## RBM22 Pre-mRNA-splicing factor RBM22, Sus scrofa

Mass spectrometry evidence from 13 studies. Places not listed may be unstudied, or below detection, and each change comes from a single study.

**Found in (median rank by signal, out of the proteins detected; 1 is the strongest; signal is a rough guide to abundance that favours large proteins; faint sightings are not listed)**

- granulosa cells	no. 1800 of 3700 (2 studies, 1500 to 2100)
- endometrium	no. 2300 of 5100 (1 study)
- pancreatic ductal organoids	no. 3100 of 8300 (1 study)
- peripheral blood mononuclear cells	no. 1900 of 2800 (1 study)
- jejunum	no. 2200 of 3500 (1 study)
- pancreas	no. 3200 of 6500 (2 studies, 2400 to 4000)
- longissimus dorsi muscle	no. 2800 of 5100 (1 study)
- lung	no. 2700 of 4600 (1 study)
- anterior pituitary cells	no. 3200 of 6400 (1 study)
- lung	no. 3600 of 6100 (1 study)
- liver	no. 3400 of 5600 (1 study)

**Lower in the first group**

- longissimus dorsi muscle of large-body Lijiang pigs; 6 months vs 0 months old, large-body Lijiang pigs: 1.7x (n=3)